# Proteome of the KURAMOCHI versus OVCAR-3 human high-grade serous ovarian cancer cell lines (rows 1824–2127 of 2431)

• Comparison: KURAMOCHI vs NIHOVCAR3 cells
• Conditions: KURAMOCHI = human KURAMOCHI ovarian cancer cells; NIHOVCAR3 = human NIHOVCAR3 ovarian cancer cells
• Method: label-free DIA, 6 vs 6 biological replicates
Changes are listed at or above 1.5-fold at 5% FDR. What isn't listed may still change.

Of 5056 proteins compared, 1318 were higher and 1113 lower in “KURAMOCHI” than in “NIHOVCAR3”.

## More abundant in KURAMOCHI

| symbol | factor |
| --- | --- |
| RTN4 | 1.8-fold |
| ACTR2 | 1.8-fold |
| CDC16 | 1.8-fold |
| FSTL1 | 1.8-fold |
| PTPN14 | 1.8-fold |
| PIK3R1 | 1.8-fold |
| ENSA | 1.8-fold |
| SHROOM3 | 1.8-fold |
| TIMP3 | 1.8-fold |
| CZIB | 1.8-fold |
| HDAC1 | 1.8-fold |
| SMYD3 | 1.8-fold |
| LACTB | 1.8-fold |
| PFKL | 1.8-fold |
| CORO1B | 1.8-fold |
| NUCKS1 | 1.8-fold |
| STAM2 | 1.8-fold |
| SAR1B | 1.8-fold |
| PMM2 | 1.8-fold |
| GPR89A/GPR89B | 1.8-fold |
| CAVIN1 | 1.8-fold |
| RSRC2 | 1.8-fold |
| NARS2 | 1.8-fold |
| STRIP1 | 1.8-fold |
| UBL7 | 1.8-fold |
| ARMC10 | 1.8-fold |
| IMMT | 1.8-fold |
| ATAD3A | 1.8-fold |
| GID8 | 1.8-fold |
| POTEF/ACTB/ACTG1/… | 1.8-fold |
| CRIP2 | 1.8-fold |
| CPNE1 | 1.8-fold |
| WASL | 1.8-fold |
| SKP1 | 1.8-fold |
| PPM1B | 1.8-fold |
| RHOT2 | 1.8-fold |
| GCC2 | 1.8-fold |
| SCP2 | 1.8-fold |
| CAMK2D | 1.8-fold |
| TAF5L | 1.8-fold |
| TUBB6 | 1.8-fold |
| SEC61G | 1.8-fold |
| ASF1A | 1.8-fold |
| MAP2K2 | 1.8-fold |
| MYO1C | 1.8-fold |
| COG3 | 1.8-fold |
| PIR | 1.8-fold |
| MOB4 | 1.8-fold |
| GRWD1 | 1.8-fold |
| KLC2 | 1.8-fold |
| NUB1 | 1.8-fold |
| SSH3 | 1.8-fold |
| PRKRA | 1.8-fold |
| GBP2 | 1.8-fold |
| LRRC40 | 1.8-fold |
| PYCR2 | 1.8-fold |
| RAB13 | 1.8-fold |
| YWHAG | 1.8-fold |
| CYP20A1 | 1.8-fold |
| ARPC1B | 1.8-fold |
| HARS2 | 1.8-fold |
| PDCD6 | 1.8-fold |
| PACS1 | 1.8-fold |
| RTCA | 1.8-fold |
| PREB | 1.8-fold |
| HIP1 | 1.8-fold |
| MTMR6 | 1.8-fold |
| ITGAV | 1.8-fold |
| ACSL4 | 1.8-fold |
| GPD2 | 1.8-fold |
| SEPTIN2 | 1.8-fold |
| ERGIC1 | 1.8-fold |
| PPP3R1 | 1.8-fold |
| SYPL1 | 1.8-fold |
| STXBP3 | 1.8-fold |
| GDI2 | 1.8-fold |
| PDLIM1 | 1.8-fold |
| EPM2AIP1 | 1.8-fold |
| PKN2 | 1.8-fold |
| KIF3A | 1.8-fold |
| TPMT | 1.8-fold |
| BET1L | 1.8-fold |
| PRDX5 | 1.8-fold |
| APOO | 1.8-fold |
| MRPL4 | 1.8-fold |
| UBA2 | 1.8-fold |
| GNS | 1.7-fold |
| UAP1 | 1.7-fold |
| RDH13 | 1.7-fold |
| NHSL3 | 1.7-fold |
| ACOT8 | 1.7-fold |
| XRCC1 | 1.7-fold |
| NMNAT1 | 1.7-fold |
| NUDT1 | 1.7-fold |
| SRGAP2 | 1.7-fold |
| COPB1 | 1.7-fold |
| ACOT1 | 1.7-fold |
| MAN2B1 | 1.7-fold |
| GATB | 1.7-fold |
| ISCU | 1.7-fold |
| PIGK | 1.7-fold |
| TTYH3 | 1.7-fold |
| SH3PXD2B | 1.7-fold |
| DCDC2 | 1.7-fold |
| RDH10 | 1.7-fold |
| NUDC | 1.7-fold |
| ARID1A | 1.7-fold |
| UFM1 | 1.7-fold |
| ALDH18A1 | 1.7-fold |
| KRT8 | 1.7-fold |
| RAB2A/RAB2B | 1.7-fold |
| KIF1A | 1.7-fold |
| YIF1A | 1.7-fold |
| DNAJB2 | 1.7-fold |
| NHERF2 | 1.7-fold |
| GNAI2 | 1.7-fold |
| TXNDC17 | 1.7-fold |
| COX5B | 1.7-fold |
| RTN3 | 1.7-fold |
| EML4 | 1.7-fold |
| NLRX1 | 1.7-fold |
| PLPBP | 1.7-fold |
| GNA11 | 1.7-fold |
| FAM162A | 1.7-fold |
| RASAL2 | 1.7-fold |
| NAGLU | 1.7-fold |
| CNN2 | 1.7-fold |
| MSTO1 | 1.7-fold |
| PICALM | 1.7-fold |
| DIS3 | 1.7-fold |
| HAT1 | 1.7-fold |
| FUS | 1.7-fold |
| SNTB1 | 1.7-fold |
| SENP3 | 1.7-fold |
| LAP3 | 1.7-fold |
| IQGAP2 | 1.7-fold |
| MRPS31 | 1.7-fold |
| KRT18 | 1.7-fold |
| GMPPA | 1.7-fold |
| SLC25A4 | 1.7-fold |
| C5orf24 | 1.7-fold |
| UBFD1 | 1.7-fold |
| LBR | 1.7-fold |
| TM9SF1 | 1.7-fold |
| VWA8 | 1.7-fold |
| HECTD1 | 1.7-fold |
| RAB5B | 1.7-fold |
| PPP3CB/PPP3CA | 1.7-fold |
| ARRB1 | 1.7-fold |
| NBAS | 1.7-fold |
| STK4/STK3 | 1.7-fold |
| TM9SF4 | 1.7-fold |

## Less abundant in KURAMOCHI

| gene name | factor |
| --- | --- |
| PSMD11 | 1.7-fold |
| HELZ | 1.7-fold |
| TRIP10 | 1.7-fold |
| TEX2 | 1.7-fold |
| MZT2A | 1.7-fold |
| EIF2S3 | 1.7-fold |
| PRIM2 | 1.7-fold |
| NSA2 | 1.7-fold |
| RALA | 1.7-fold |
| ANAPC2 | 1.7-fold |
| AGPS | 1.7-fold |
| EIF4B | 1.7-fold |
| CASP3 | 1.7-fold |
| HSD17B7 | 1.7-fold |
| TPCN1 | 1.7-fold |
| KIF11 | 1.7-fold |
| THUMPD3 | 1.7-fold |
| EEF1B2 | 1.7-fold |
| PPP1R10 | 1.7-fold |
| L2HGDH | 1.7-fold |
| LRRC59 | 1.7-fold |
| PPL | 1.7-fold |
| MTA1 | 1.7-fold |
| POLD2 | 1.7-fold |
| NAA25 | 1.7-fold |
| GNL2 | 1.7-fold |
| CCDC22 | 1.7-fold |
| SYNE2 | 1.7-fold |
| MOV10 | 1.7-fold |
| MED20 | 1.7-fold |
| TRIM16 | 1.7-fold |
| USP46 | 1.7-fold |
| POLR2H | 1.7-fold |
| XPNPEP3 | 1.7-fold |
| BUB3 | 1.7-fold |
| CHID1 | 1.7-fold |
| RCOR3/RCOR1 | 1.7-fold |
| AQR | 1.7-fold |
| EIF3M | 1.7-fold |
| SAP30BP | 1.7-fold |
| IER3IP1 | 1.7-fold |
| ARL3 | 1.7-fold |
| TRMT1L | 1.7-fold |
| H2BC26 | 1.7-fold |
| RPF2 | 1.7-fold |
| RPLP1 | 1.7-fold |
| MINPP1 | 1.7-fold |
| PPAN | 1.7-fold |
| UBE2T | 1.7-fold |
| ZC3H7B | 1.7-fold |
| TRMT61B | 1.7-fold |
| ATXN7L3B | 1.7-fold |
| RUVBL1 | 1.7-fold |
| TMX1 | 1.7-fold |
| FRG1 | 1.7-fold |
| SERPINF1 | 1.7-fold |
| ZNF593 | 1.6-fold |
| PUS1 | 1.6-fold |
| MAN1A2 | 1.6-fold |
| DYNC1LI1 | 1.6-fold |
| RPTOR | 1.6-fold |
| GLTP | 1.6-fold |
| ASMTL | 1.6-fold |
| TACC3 | 1.6-fold |
| HDAC7 | 1.6-fold |
| MEPCE | 1.6-fold |
| PCBP2 | 1.6-fold |
| ATP6V1G1 | 1.6-fold |
| TBCA | 1.6-fold |
| RYBP | 1.6-fold |
| C5orf22 | 1.6-fold |
| ECH1 | 1.6-fold |
| CDV3 | 1.6-fold |
| AARSD1 | 1.6-fold |
| LMNB1 | 1.6-fold |
| GRSF1 | 1.6-fold |
| G3BP2 | 1.6-fold |
| PAPOLA | 1.6-fold |
| CCAR1 | 1.6-fold |
| TNPO2/TNPO1 | 1.6-fold |
| PBK | 1.6-fold |
| TMED9 | 1.6-fold |
| TMEM223 | 1.6-fold |
| PPFIBP1 | 1.6-fold |
| DLG3 | 1.6-fold |
| ATXN2 | 1.6-fold |
| JAGN1 | 1.6-fold |
| FNTA | 1.6-fold |
| MCMBP | 1.6-fold |
| MAPRE3 | 1.6-fold |
| EIF2S2 | 1.6-fold |
| WDR12 | 1.6-fold |
| PCK2 | 1.6-fold |
| EPN2 | 1.6-fold |
| CEBPZ | 1.6-fold |
| DCAF13 | 1.6-fold |
| EIF4G1 | 1.6-fold |
| SLC38A2 | 1.6-fold |
| NSMCE3 | 1.6-fold |
| VPS26A | 1.6-fold |
| PTGR2 | 1.6-fold |
| SART1 | 1.6-fold |
| RUVBL2 | 1.6-fold |
| ZC3H7A | 1.6-fold |
| PPT1 | 1.6-fold |
| WARS1 | 1.6-fold |
| DNAAF5 | 1.6-fold |
| HNRNPDL | 1.6-fold |
| SIPA1L3 | 1.6-fold |
| NCBP2 | 1.6-fold |
| PHF14 | 1.6-fold |
| GTF2H4 | 1.6-fold |
| TRIP11 | 1.6-fold |
| DDX31 | 1.6-fold |
| CETN2 | 1.6-fold |
| RPS16 | 1.6-fold |
| ANP32B | 1.6-fold |
| GTPBP10 | 1.6-fold |
| SAR1A | 1.6-fold |
| PDCL | 1.6-fold |
| MAP4K5 | 1.6-fold |
| SEC24B | 1.6-fold |
| RPL31 | 1.6-fold |
| KPNB1 | 1.6-fold |
| CIAO2B | 1.6-fold |
| EMC7 | 1.6-fold |
| RRP9 | 1.6-fold |
| XXYLT1 | 1.6-fold |
| WDR89 | 1.6-fold |
| M6PR | 1.6-fold |
| FOCAD | 1.6-fold |
| CRYZL1 | 1.6-fold |
| SNX27 | 1.6-fold |
| RHOG | 1.6-fold |
| ARIH2 | 1.6-fold |
| ZNF598 | 1.6-fold |
| AURKB | 1.6-fold |
| KBTBD4 | 1.6-fold |
| CTU2 | 1.6-fold |
| NOC3L | 1.6-fold |
| ALCAM | 1.6-fold |
| CPSF1 | 1.6-fold |
| FKBP4 | 1.6-fold |
| DIS3L2 | 1.6-fold |
| PSPH | 1.6-fold |
| RPS26 | 1.6-fold |
| NDUFAF3 | 1.6-fold |
| BOP1 | 1.6-fold |
| NUP85 | 1.6-fold |
| PSME4 | 1.6-fold |
| RRP1B | 1.6-fold |
| FNBP1 | 1.6-fold |